**Gallus gallus EPHB2, Receptor protein-tyrosine kinase [F1NHC7]**

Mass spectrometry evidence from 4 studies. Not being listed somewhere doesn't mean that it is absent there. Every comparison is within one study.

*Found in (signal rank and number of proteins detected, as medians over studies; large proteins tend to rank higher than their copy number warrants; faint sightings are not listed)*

- brain; no. 2100 of 6300 (1 study)
- chondrogenic micromass culture; no. 3000 of 5900 (1 study)
- midbrain; no. 3500 of 5800 (1 study)

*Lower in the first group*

- chondrogenic micromass cultures from chicken embryonic limb bud chondroprogenitor cells | day 15 vs day 1 of chondrogenic culture | 2x (n=3)

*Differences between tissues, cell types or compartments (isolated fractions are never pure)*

- Gallus gallus embryo cells | migrasomes (collagen) vs cell body | 2.7x higher (n=3)
- Gallus gallus embryo cells | migrasomes (trypsin) vs cell body | 2.1x higher (n=2)